Title: BRK1, Protein BRICK1 in Homo sapiens (entries 1 to 200 of 602)

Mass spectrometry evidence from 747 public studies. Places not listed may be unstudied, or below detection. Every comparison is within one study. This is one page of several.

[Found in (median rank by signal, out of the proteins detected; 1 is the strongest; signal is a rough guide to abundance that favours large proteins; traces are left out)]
  cerebral cortex | rank 760 of 5500 (3 studies, 570 to 1100)
  RMG-1 cells | rank 520 of 2500 (1 study)
  circulating osteoprogenitor cells | rank 690 of 2900 (1 study)
  double-positive cells | rank 990 of 5800 (1 study)
  mobilized peripheral blood CD34+ cells | rank 1200 of 8300 (1 study)
  sputum | rank 680 of 2600 (1 study)
  stratum corneum | rank 810 of 3500 (1 study)
  neurons | rank 1000 of 5800 (1 study)
  melanoma tumor | rank 720 of 2700 (1 study)
  MD55A3 cells | rank 1200 of 7700 (1 study)
  HMy2.C1R cells | rank 1200 of 7700 (1 study)
  CD4+ CAR-T cells | rank 1000 of 5100 (1 study)
  HMEC-1 cells | rank 830 of 3300 (1 study)
  leukemic stem/progenitor cells | rank 1300 of 7800 (1 study)
  blood platelets | rank 760 of 2600 (4 studies, 650 to 2000)
  CD8+ CAR-T cells | rank 1200 of 6400 (1 study)
  endothelial colony forming cells | rank 1400 of 8300 (1 study)
  transplanted colon organoids | rank 1100 of 4700 (1 study)
  platelets | rank 940 of 3300 (4 studies, 360 to 2100)
  iPSC-derived dopaminergic neurons | rank 1600 of 8800 (1 study)
  exocrine pancreas parenchyma | rank 1300 of 5900 (1 study)
  sperm | rank 1100 of 4500 (6 studies, 280 to 2400)
  pelvis | rank 1300 of 5400 (1 study)
  skin organoid epidermis | rank 1400 of 7100 (1 study)
  substantia nigra | rank 1200 of 5000 (2 studies, 1200 to 1300)
  neutrophils | rank 960 of 2900 (5 studies, 710 to 1800)
  colon goblet cells | rank 1500 of 6800 (1 study)
  differentiated neural progenitor cells | rank 1400 of 5900 (1 study)
  pancreatic ductal adenocarcinoma xenograft (Homo sapiens with Mus musculus) | rank 960 of 2800 (1 study)
  pancreatic stroma | rank 1300 of 5300 (1 study)
  vertebra | rank 1400 of 5700 (1 study)
  A549 cells (Homo sapiens with Severe acute respiratory syndrome coronavirus 2) | rank 1300 of 4500 (3 studies, 1200 to 3000)
  HFF-1 cells (Homo sapiens with Monkeypox virus) | rank 1000 of 3000 (1 study)
  HPAF-II cells | rank 830 of 1900 (1 study)
  lung tumor | rank 1400 of 5300 (2 studies, 880 to 1900)
  epidermis of skin equivalent | rank 1100 of 3700 (1 study)
  SK-MEL-28 cells | rank 2000 of 11000 (1 study)
  A431 cells | rank 1300 of 4400 (3 studies, 1200 to 3900)
  OV81.2 cells | rank 1700 of 7200 (1 study)
  induced hepatocytes | rank 1500 of 5900 (1 study)
  middle temporal gyrus | rank 1100 of 3200 (1 study)
  OCI cells | rank 1100 of 2900 (1 study)
  VL-17A cells | rank 1600 of 6100 (1 study)
  1321N1 cells | rank 2100 of 11000 (1 study)
  PANC-1 and stellate cell co-culture | rank 940 of 2200 (1 study)
  peripheral blood mononuclear cells | rank 1600 of 6300 (3 studies, 770 to 3700)
  HEL cells | rank 1500 of 5500 (1 study)
  perirhinal cortex | rank 1400 of 4900 (1 study)
  colon organoids | rank 1800 of 7500 (1 study)
  U1 cells (Homo sapiens with Human immunodeficiency virus 1) | rank 1700 of 6400 (1 study)
  monocyte-derived macrophages | rank 1500 of 5000 (8 studies, middle half 1200 to 2700)
  pancreatic cancer cells | rank 1600 of 6300 (1 study)
  BJ-5ta cells | rank 1700 of 6400 (1 study)
  B-ALL cells | rank 900 of 1800 (1 study)
  meibomian gland carcinoma cells | rank 1300 of 3800 (1 study)
  synovial fibroblasts | rank 1300 of 4100 (2 studies, 780 to 1900)
  mature monocyte-derived dendritic cells (Homo sapiens with human herpesvirus 1) | rank 1300 of 3800 (1 study)
  left atrium | rank 1500 of 5300 (1 study)
  MO3.13 cells | rank 950 of 2000 (1 study)
  HGEK-16 gingival keratinocytes (Homo sapiens with Aggregatibacter actinomycetemcomitans) | rank 1200 of 3300 (1 study)
  monocytes | rank 1300 of 3400 (2 studies, 1000 to 1500)
  lung | rank 1600 of 5300 (6 studies, 790 to 4000)
  mammary xenograft tumor (Homo sapiens with Mus musculus) | rank 2000 of 8100 (1 study)
  HGEK-16 gingival keratinocytes (Homo sapiens with Aggregatibacter aphrophilus) | rank 1300 of 3300 (1 study)
  lymphoma cell lines | rank 2100 of 9100 (1 study)
  mature monocyte-derived dendritic cells (Homo sapiens with human herpesvirus 2) | rank 1400 of 3800 (1 study)
  bronchial epithelial cells (Homo sapiens with Severe acute respiratory syndrome coronavirus 2) | rank 1600 of 5400 (1 study)
  BEAS-2B cells | rank 1600 of 5100 (2 studies, 1400 to 1700)
  high-grade glioma | rank 1500 of 4600 (1 study)
  telencephalic organoids | rank 1700 of 5900 (1 study)
  coronary artery endothelial cells | rank 1500 of 4700 (3 studies, 1500 to 2000)
  sensorimotor cortex | rank 1300 of 3200 (1 study)
  lung adenocarcinoma cells | rank 1900 of 7100 (2 studies, 1800 to 2000)
  HT-1080 cells | rank 2000 of 8200 (3 studies, 1300 to 5600)
  Jurkat cells | rank 1700 of 5900 (14 studies, middle half 1200 to 2700)
  monocyte-derived mature dendritic cells (Homo sapiens with Human alphaherpesvirus 2) | rank 1400 of 3900 (1 study)
  CA1 region of hippocampus | rank 1700 of 5300 (1 study)
  esophageal epithelium | rank 1100 of 2500 (1 study)
  brainstem organoids | rank 1200 of 3000 (1 study)
  monocyte-derived mature dendritic cells (Homo sapiens with Human alphaherpesvirus 1) | rank 1400 of 3900 (1 study)
  bronchial epithelial cells | rank 1700 of 5500 (1 study)
  esophagus | rank 1700 of 5800 (3 studies, 760 to 2700)
  iPSC-derived macrophages | rank 1800 of 6400 (2 studies, 1100 to 2600)
  Purkinje cells | rank 1300 of 3400 (1 study)
  neural progenitor cells | rank 2000 of 7300 (3 studies, 780 to 3400)
  cardiac organoids | rank 1700 of 5200 (2 studies, 900 to 2400)
  bone marrow mesenchymal stromal cells | rank 1800 of 5800 (1 study)
  jejunal mucosa | rank 1900 of 6400 (1 study)
  brain | rank 1600 of 4900 (4 studies, 1400 to 2500)
  U-87 MG cells | rank 2100 of 7900 (2 studies, 1900 to 2300)
  MOLT-4 cells | rank 1800 of 5600 (2 studies, 1700 to 1800)
  MDA-MB-436 cells | rank 960 of 1600 (1 study)
  medulloblastoma tumor | rank 2200 of 8300 (1 study)
  HGEK-16 gingival keratinocytes | rank 1300 of 3100 (1 study)
  T24 cells | rank 1800 of 5700 (3 studies, 650 to 2700)
  bronchial epithelial cells (Homo sapiens with Severe acute respiratory syndrome-related coronavirus) | rank 1800 of 5400 (1 study)
  cardiac endothelial cells | rank 2200 of 8400 (1 study)
  HUVEC | rank 2200 of 8500 (3 studies, 2000 to 2700)
  amygdala | rank 1000 of 1700 (1 study)
  HGEK-16 gingival keratinocytes (Homo sapiens with Aggregatibacter aphrophilus with Aggregatibacter actinomycetemcomitans) | rank 1400 of 3300 (1 study)
  SK-N-SH cells (Homo sapiens with Severe acute respiratory syndrome coronavirus 2) | rank 1700 of 4600 (1 study)
  SW1990 cells | rank 2000 of 7000 (1 study)
  monocyte-derived mature dendritic cells | rank 1500 of 3900 (1 study)
  cancer-associated fibroblasts | rank 2000 of 6400 (1 study)
  mature monocyte-derived dendritic cells | rank 1500 of 3800 (1 study)
  prefrontal cortex | rank 1000 of 1600 (3 studies, 920 to 2800)
  SiHa cells (Homo sapiens with Human papillomavirus type 16) | rank 1500 of 3900 (1 study)
  premotor cortex | rank 1500 of 3700 (1 study)
  induced pluripotent stem cells | rank 2200 of 7700 (11 studies, middle half 1800 to 2800)
  iPSC-derived neuronal cells | rank 2200 of 7600 (1 study)
  SEM cells | rank 2300 of 8100 (1 study)
  gastric tumor tissue immune cells | rank 1000 of 1600 (1 study)
  iPSC-derived neurons | rank 2000 of 6600 (3 studies, 1900 to 4900)
  BeWo b30 cells | rank 1600 of 4000 (1 study)
  skull | rank 1600 of 4200 (2 studies, 1200 to 2100)
  frontal cortex | rank 1500 of 3300 (5 studies, 730 to 1700)
  BT-474 cells | rank 2000 of 6100 (3 studies, 1600 to 2600)
  chronic lymphocytic leukemia cells | rank 1600 of 4000 (2 studies, 1400 to 1900)
  semen | rank 1100 of 1800 (1 study)
  HFF-1 cells | rank 1600 of 4000 (3 studies, 1100 to 2200)
  22Rv1 cells | rank 2000 of 6000 (3 studies, 1100 to 3500)
  white matter | rank 1500 of 3600 (3 studies, 680 to 1800)
  lung microvascular endothelial cells | rank 1700 of 4600 (1 study)
  DAOY cells | rank 2200 of 7000 (1 study)
  tumor interstitial fluid | rank 1200 of 2200 (1 study)
  hippocampus | rank 1700 of 4100 (3 studies, 990 to 1800)
  medulloblastoma | rank 2300 of 7700 (2 studies, 2100 to 2500)
  liver endothelial cells | rank 2400 of 8400 (1 study)
  skin | rank 1600 of 3600 (4 studies, 1000 to 2000)
  myoblasts | rank 1500 of 3400 (1 study)
  myoblasts (Homo sapiens with Zika virus) | rank 1500 of 3300 (1 study)
  T2 cells | rank 1800 of 4700 (1 study)
  brain endothelial cells | rank 2400 of 8500 (1 study)
  A549-ACE2 cells (Homo sapiens with Severe acute respiratory syndrome-related coronavirus) | rank 2000 of 5700 (1 study)
  trigeminal ganglion | rank 1300 of 2300 (1 study)
  HMC3 cells | rank 2400 of 8100 (2 studies, 2300 to 2500)
  PC-3 cells | rank 2300 of 7500 (4 studies, 1900 to 3100)
  blood neutrophils | rank 1600 of 3500 (4 studies, 1200 to 2100)
  kidney endothelial cells | rank 2500 of 8500 (1 study)
  SK-BR-3 cells | rank 2000 of 5700 (2 studies, 1500 to 2500)
  breast | rank 2300 of 7300 (1 study)
  aortic endothelial cells | rank 2100 of 6100 (2 studies, 1900 to 2300)
  dermal fibroblasts | rank 1800 of 4500 (6 studies, 1100 to 2700)
  MFM223 and MDA-MB-231 cells | rank 2300 of 6900 (1 study)
  cholangiocytes | rank 2400 of 7500 (1 study)
  bronchoalveolar lavage fluid | rank 1900 of 4600 (1 study)
  WM239A cells | rank 2300 of 7200 (1 study)
  lung endothelial cells | rank 2500 of 8500 (1 study)
  Mast97 cells | rank 2600 of 8700 (1 study)
  LS180 cells | rank 2900 of 11000 (1 study)
  NT2-D1 cells | rank 1900 of 4800 (1 study)
  neural stem cells | rank 2500 of 8400 (2 studies, 2000 to 3100)
  RS4;11 cells | rank 2100 of 5800 (1 study)
  iPSC-derived midbrain dopaminergic neurons | rank 2300 of 6800 (2 studies, 1300 to 3200)
  jejunal enteroids | rank 2300 of 6700 (1 study)
  RPMI-8226 cells | rank 2200 of 6200 (2 studies, 2100 to 2200)
  colon submucosa/wall | rank 1500 of 3000 (1 study)
  iPSC-derived microglia | rank 1900 of 4800 (4 studies, 1100 to 3700)
  pancreatic stellate cells | rank 1400 of 2600 (2 studies, 630 to 2200)
  rectal cancer | rank 1800 of 4000 (1 study)
  mesenchymal stem cells | rank 2200 of 6300 (3 studies, 1400 to 3900)
  KCNR cells | rank 2600 of 8700 (1 study)
  HaCaT cells | rank 2400 of 7100 (4 studies, 1800 to 2900)
  amniotic fluid cells | rank 1500 of 2700 (1 study)
  BT40 cells | rank 1900 of 4600 (1 study)
  keratinocytes | rank 1800 of 4100 (4 studies, 1500 to 2500)
  kidney tubular epithelial cells | rank 2700 of 9200 (1 study)
  colon cancer cells | rank 2200 of 6100 (1 study)
  breast tumor | rank 1800 of 4100 (3 studies, 560 to 1900)
  blood outgrowth endothelial cells | rank 2600 of 8300 (1 study)
  THP-1 macrophages | rank 2000 of 4900 (7 studies, 780 to 4800)
  cerebellum | rank 1700 of 3600 (2 studies, 1500 to 1900)
  dorsolateral prefrontal cortex | rank 1500 of 2800 (1 study)
  MDA-MB-468 cells | rank 2300 of 6700 (3 studies, 2200 to 2700)
  head and neck squamous cell carcinoma tumor | rank 2700 of 9200 (1 study)
  U2OS cells | rank 2300 of 6500 (12 studies, middle half 1800 to 2700)
  T cells | rank 1800 of 3700 (3 studies, 1700 to 2500)
  NT2 cells | rank 2300 of 6100 (2 studies, 1200 to 3300)
  alveolar type 2 epithelial cells | rank 1500 of 2600 (1 study)
  EBC-1 cells | rank 2400 of 7100 (1 study)
  cerebral organoids | rank 2300 of 6100 (7 studies, 860 to 4700)
  bone marrow leukemic blasts | rank 1400 of 2200 (1 study)
  femoral artery | rank 1800 of 3600 (1 study)
  SKM-1 cells | rank 2300 of 6000 (1 study)
  LN-18 cells | rank 1400 of 2300 (1 study)
  MCF-7 cells | rank 2300 of 6200 (18 studies, middle half 1400 to 3200)
  ascending colon | rank 1400 of 2300 (1 study)
  intestine | rank 1400 of 2200 (1 study)
  QBI-293 cells | rank 2400 of 7000 (1 study)
  induced neurons | rank 2400 of 6400 (5 studies, 1700 to 2800)
  H1299 cells | rank 2300 of 5900 (2 studies, 1800 to 2700)
  neural stem cell spheroids | rank 1500 of 2600 (1 study)
  H9 embryonic stem cells | rank 2000 of 4600 (1 study)
  bone marrow plasma cells | rank 1900 of 3900 (1 study)
  RPE1 cells | rank 1800 of 3800 (4 studies, 1200 to 2500)
  organotypic epidermis | rank 2400 of 6700 (1 study)
  SNU-C5 cells (Homo sapiens with Escherichia coli) | rank 2800 of 9100 (1 study)
  SK-N-BE(2)-C cells | rank 2000 of 4700 (1 study)
  SNU-C5 cells | rank 2700 of 8000 (1 study)
  induced regulatory T cells | rank 1800 of 3500 (1 study)